Macaca mulatta ATP1B2, Sodium/potassium-transporting ATPase subunit beta

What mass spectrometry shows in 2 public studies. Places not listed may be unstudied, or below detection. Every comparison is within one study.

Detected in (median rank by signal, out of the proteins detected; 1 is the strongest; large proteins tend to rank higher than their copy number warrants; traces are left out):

- hypothalamus  #220 of 6100 (1 study)
- superior temporal gyrus  #240 of 6000 (1 study)
- supramarginal gyrus  #260 of 6200 (1 study)
- primary visual cortex  #130 of 1200 (1 study)
- frontal pole  #300 of 6000 (1 study)
- entorhinal cortex  #170 of 1300 (1 study)
- hippocampus  #430 of 5800 (1 study)
- dorsolateral prefrontal cortex  #290 of 1100 (1 study)
- pituitary gland  #3000 of 7200 (1 study)